## F5/8 type C domain-containing protein (AEBP1), Gallus gallus

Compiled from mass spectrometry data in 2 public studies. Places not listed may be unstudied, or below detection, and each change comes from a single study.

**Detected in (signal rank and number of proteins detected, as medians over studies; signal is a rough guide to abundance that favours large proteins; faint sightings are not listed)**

* bursa of Fabricius (Gallus gallus with Reticuloendotheliosis virus)	rank 1600 of 5600 (1 study)

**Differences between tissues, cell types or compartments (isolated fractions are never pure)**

* migrasomes (collagen) vs cell body [Gallus gallus embryo cells]: 3.3-fold higher (n=3)
* migrasomes (trypsin) vs cell body [Gallus gallus embryo cells]: 2.5-fold higher (n=2)